Title: Polar metabolites in wild-type human iPSC-derived brain organoids at one month (positive-mode HILIC LC-MS)

Brain organoids were grown from wild-type human induced pluripotent stem cells and collected after one month in culture. They serve as the unedited reference for organoids engineered to carry glioblastoma-associated tumour-suppressor knockouts. Whole organoids were rinsed in cold ammonium acetate, snap-frozen, and their water-soluble metabolites were measured by hydrophilic-interaction LC-MS in positive ion mode.

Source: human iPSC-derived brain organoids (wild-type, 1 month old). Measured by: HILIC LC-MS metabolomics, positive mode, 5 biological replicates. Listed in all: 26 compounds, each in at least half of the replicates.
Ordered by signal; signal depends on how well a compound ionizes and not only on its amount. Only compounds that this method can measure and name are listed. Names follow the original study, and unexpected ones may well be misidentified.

• Creatine
• Glutamine
• Arginine
• Adenine
• Isoleucine
• Leucine
• Histidine
• CAR 3:0
• CAR 4:0
• Creatinine
• Threonine
• CAR 2:0
• NAD+
• CDP-choline
• Adenosine
• ATP
• CMP
• ADP
• Guanine
• AMP
• Taurine
• NADH
• 4-Hydroxyproline
• Cytidine
• Citrulline
• Kynurenine

Creatine, glutamine and arginine lead the list, followed by adenine, then branched-chain amino acids and short-chain acylcarnitines (C2–C4). Different compounds ionize with very different efficiency, so this ranking does not reliably reflect their relative concentrations.